## RAB27B – Ras-related protein Rab-27B, Bos taurus

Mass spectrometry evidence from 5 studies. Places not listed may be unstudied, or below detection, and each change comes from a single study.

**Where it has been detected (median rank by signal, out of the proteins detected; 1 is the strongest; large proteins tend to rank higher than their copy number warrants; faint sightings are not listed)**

• submandibular gland — rank 600 of 3100 (1 study)
• rumen epithelium — rank 1400 of 3000 (1 study)
• arcuate nucleus — rank 2700 of 4300 (1 study)

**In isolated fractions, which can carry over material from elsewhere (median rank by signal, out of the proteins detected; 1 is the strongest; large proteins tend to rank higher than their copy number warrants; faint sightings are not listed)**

• blood serum, filter-retained particles — rank 260 of 1100 (1 study)
• uterine fluid, extracellular vesicles — rank 460 of 2100 (1 study)